**Arabidopsis thaliana At4g31480, Coatomer subunit beta-1 [Q9SV21]**

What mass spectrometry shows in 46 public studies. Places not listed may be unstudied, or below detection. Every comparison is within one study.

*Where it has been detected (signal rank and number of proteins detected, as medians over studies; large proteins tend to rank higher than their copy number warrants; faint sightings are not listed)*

- leaf epidermis (Arabidopsis thaliana with Fusarium graminearum)	#220 of 3600 (1 study)
- cell suspension culture	#270 of 4800 (1 study)
- dry seed	#300 of 2800 (1 study)
- leaf epidermis	#410 of 3700 (1 study)
- root	#670 of 6600 (5 studies, 340 to 950)
- whole plant	#740 of 4600 (4 studies, 350 to 5000)
- seed	#780 of 4600 (2 studies, 770 to 780)
- cultured cells	#680 of 3500 (3 studies, 530 to 2400)
- rosette	#710 of 3100 (4 studies, 490 to 850)
- seedling	#1100 of 4700 (11 studies, middle half 600 to 1900)
- shoot	#1100 of 5200 (4 studies, 1000 to 2000)
- embryo	#740 of 1900 (1 study)
- leaf	#1200 of 2900 (4 studies, 470 to 2200)
- seedling (Arabidopsis thaliana with Actinacidiphila bryophytorum)	#1100 of 2400 (1 study)
- seedling (Arabidopsis thaliana with Actinacidiphila cocklensis)	#1200 of 2400 (1 study)
- mature pollen	#2400 of 3700 (1 study)

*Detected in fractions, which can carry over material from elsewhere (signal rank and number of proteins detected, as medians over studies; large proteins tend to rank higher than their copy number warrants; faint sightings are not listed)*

- inflorescence, nuclei-enriched extract	#130 of 3200 (1 study)
- cell suspension culture, soluble fraction	#510 of 6000 (1 study)
- pollen, mitochondria	#230 of 880 (1 study)
- seed, polysomes	#870 of 5300 (1 study)
- root, plasma membrane	#1100 of 4800 (1 study)
- seed, monosomes	#1500 of 5900 (1 study)

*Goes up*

- nitrogen starvation vs control with nitrogen, in atg8 nine-gene mutant — Arabidopsis thaliana plants — 1.7× (n=4)

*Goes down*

- 72 h vs 48 h after imbibition — seeds of Arabidopsis thaliana Col-0 — 6.6× (n=3)
- 72 h white light vs 0 h (etiolated) — whole seedlings of Arabidopsis thaliana Col-0 grown 3 days in the dark — 1.8× (n=3)

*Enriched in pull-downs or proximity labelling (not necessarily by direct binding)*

- YFP-PAD4 pull-down vs YFP alone — GFP-trap pull-downs from rosette leaves of Arabidopsis thaliana 6 h after Pf0-1 avrRps4 infiltration — 2.2× (n=4)
- SAG101-YFP pull-down vs YFP alone — GFP-trap pull-downs from rosette leaves of Arabidopsis thaliana 6 h after Pf0-1 avrRps4 infiltration — 2.1× (n=4)
- YFP-RH3 pull-down vs untransformed control, Pst DC3000 hrcC- inoculated — anti-GFP pull-downs from leaves of adult Arabidopsis thaliana plants inoculated with Pseudomonas syringae pv. tomato DC3000 hrcC- — quantified only in RH3 hrcC- (n=3)
- YFP-RH3 pull-down vs untransformed control, Pst DC3000 (HopZ1a) inoculated — anti-GFP pull-downs from leaves of adult Arabidopsis thaliana plants inoculated with Pseudomonas syringae pv. tomato DC3000 (HopZ1a) — quantified only in RH3 HopZ1a (n=3)
- SWP73B-YFP pull-down vs YFP-only control — anti-GFP pull-downs from three-week-old Arabidopsis thaliana plants — 3.7× (n=6)

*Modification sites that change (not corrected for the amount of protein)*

- K579 ubiquitination (K-ε-GG) (Q9SV21): dexamethasone (10 µM, 6 h, VND7 induction) vs mock, in VND7-VP16-GR line — 10-day-old Arabidopsis thaliana seedlings — 3.9× higher (n=4)
- K659 ubiquitination (K-ε-GG) (Q9SV21): dexamethasone (10 µM, 6 h, VND7 induction) vs mock, in VND7-VP16-GR line — 10-day-old Arabidopsis thaliana seedlings — 2.8× higher (n=4)
- K698 ubiquitination (K-ε-GG) (Q9SV21): dexamethasone (10 µM, 6 h, VND7 induction) vs mock, in VND7-VP16-GR line — 10-day-old Arabidopsis thaliana seedlings — 2.9× higher (n=4)
- K706 ubiquitination (K-ε-GG) (Q9SV21): dexamethasone (10 µM, 6 h, VND7 induction) vs mock, in VND7-VP16-GR line — 10-day-old Arabidopsis thaliana seedlings — 2.6× higher (n=4)
- K713 ubiquitination (K-ε-GG) (Q9SV21): dexamethasone (10 µM, 6 h, VND7 induction) vs mock, in VND7-VP16-GR line — 10-day-old Arabidopsis thaliana seedlings — 2× higher (n=4)
- K751 ubiquitination (K-ε-GG) (Q9SV21): dexamethasone (10 µM, 6 h, VND7 induction) vs mock, in VND7-VP16-GR line — 10-day-old Arabidopsis thaliana seedlings — 2.2× higher (n=4)